== Cyp2c23 – Cytochrome P450 2C44, Mus musculus ==

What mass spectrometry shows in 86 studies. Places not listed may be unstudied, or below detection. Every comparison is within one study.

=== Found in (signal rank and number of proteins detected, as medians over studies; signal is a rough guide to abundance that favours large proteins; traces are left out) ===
• hepatocytes | #480 of 5300 (4 studies, 210 to 1400)
• liver | #740 of 4500 (71 studies, middle half 530 to 990)
• primary hepatocytes | #960 of 4900 (2 studies, 870 to 1100)
• liver-recruited macrophages | #1800 of 4600 (1 study)
• liver sinusoidal endothelial cells | #2700 of 6500 (1 study)
• kidney | #3300 of 7000 (2 studies, 2300 to 4300)
• heart | #3100 of 4500 (1 study)

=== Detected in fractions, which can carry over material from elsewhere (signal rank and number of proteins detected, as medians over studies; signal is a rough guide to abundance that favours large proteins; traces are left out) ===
• liver, mitochondria | #360 of 2600 (2 studies, 270 to 440)
• primary hepatocytes, insoluble fraction | #350 of 2200 (1 study)
• liver, nuclear extract | #620 of 6500 (1 study)
• liver, cytoplasm | #730 of 6600 (1 study)
• liver, post-nuclear supernatant | #920 of 3800 (1 study)
• liver, membranes | #980 of 3500 (1 study)

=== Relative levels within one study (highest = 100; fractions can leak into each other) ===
• liver 100, brain 8, kidney 6
• liver 100, brain 13, kidney 11

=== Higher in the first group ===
• NRF1 knockout vs control — liver of adult C57BL/6 mice — 2.1-fold (n=12)
• 24 h 2D culture of primary hepatocytes vs whole liver — primary hepatocytes isolated from liver of adult male C57BL/6NTac mice and 2D-cultured vs liver of adult male C57BL/6NTac mice — 2.7-fold (n=8)

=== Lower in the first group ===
• ischemia-reperfusion injury vs sham, both on methionine-deprived diet — kidney of male mice — 1.7-fold (n=3)
• liver-specific Uox knockout vs control — kidney of mice with hepatocyte-specific Uox deletion and control mice — 1.7-fold (n=6)
• Apc/Smad4 intestinal cancer cachexia vs wild-type littermates, females — liver of C57BL/6N-background mice — 2.5-fold (n=2)
• Apc/Smad4 intestinal cancer cachexia vs wild-type littermates, males — liver of C57BL/6N-background mice — 1.9-fold (n=2)
• SEKI melanoma xenograft cachexia vs tumour-free controls, females — liver of BALB/c nude mice — 2.7-fold (n=2)
• CDAHFD vs regular chow — liver of mice — 1.5-fold (n=6)
• Suox knockout vs wild type — liver of mice — 2.9-fold (n=5)
• high-fat diet vs regular chow diet, 6 months — liver of Ldlr-deficient mice — 1.7-fold (n=6)
• liver-specific Lonp1 knockout vs wild type — liver of mice — 6.4-fold (n=3)
• C26 tumour-bearing cachexia vs PBS control, both vehicle-treated — liver of adult male CD2F1 mice — 2.8-fold (n=4)
• long-acting glucagon analogue vs vehicle, chow diet — liver of mice — 4.4-fold (n=4)
• with gut microbiota vs germ-free, both fed borage oil diet — liver of mice — 1.9-fold (n=5)
• high-fat diet vs normal chow diet — liver of mice — 2.9-fold (n=8)

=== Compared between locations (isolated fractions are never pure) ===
• kidney vs liver, ZT4 — Mus musculus nuclear extract — 41-fold lower (n=3)
• kidney vs liver, ZT7 — Mus musculus nuclear extract — 16-fold lower (n=3)
• kidney vs liver, ZT10 — Mus musculus nuclear extract — 41-fold lower (n=3)
• liver vs brain — Mus musculus — 12-fold higher (n=2)
• liver vs brain — Mus musculus — 7.7-fold higher (n=2)
• lung vs liver, ZT7 — Mus musculus nuclear extract — 23-fold lower (n=3)
• lung vs liver, ZT10 — Mus musculus nuclear extract — 99-fold lower (n=3)